Title: SLC44A1, Choline transporter-like protein in Canis lupus

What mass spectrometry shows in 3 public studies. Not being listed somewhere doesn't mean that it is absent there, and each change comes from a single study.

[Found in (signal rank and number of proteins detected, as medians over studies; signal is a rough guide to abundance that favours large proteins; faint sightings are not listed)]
• endothelial colony-forming cells	rank 1900 of 7200 (1 study)

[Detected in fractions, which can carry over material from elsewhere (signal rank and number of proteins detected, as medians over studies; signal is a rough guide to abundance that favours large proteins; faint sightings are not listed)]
• dog uterine stromal cells, extracellular vesicles	rank 560 of 2200 (1 study)

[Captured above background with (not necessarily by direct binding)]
• anti-GFP pull-downs from MDCK-C7 cells expressing tagged human claudins or GFP; claudin 5 pull-down vs GFP alone: quantified only in Claudin 5 (n=4)